# Rhodotorula toruloides RHTO_04031 (Actin regulatory protein)

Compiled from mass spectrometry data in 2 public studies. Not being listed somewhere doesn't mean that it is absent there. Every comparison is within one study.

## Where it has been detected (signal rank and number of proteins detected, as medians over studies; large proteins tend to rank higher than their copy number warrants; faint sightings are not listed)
  cultured cells: no. 1400 of 2000 (1 study)

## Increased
  Rhodotorula toruloides cells grown on xylose in batch bioreactors; 120 h stationary phase vs 48 h exponential phase: 1.8-fold (n=3)
  Rhodotorula toruloides cells grown on xylose in batch bioreactors; 168 h late stationary phase vs 48 h exponential phase: 1.9-fold (n=3)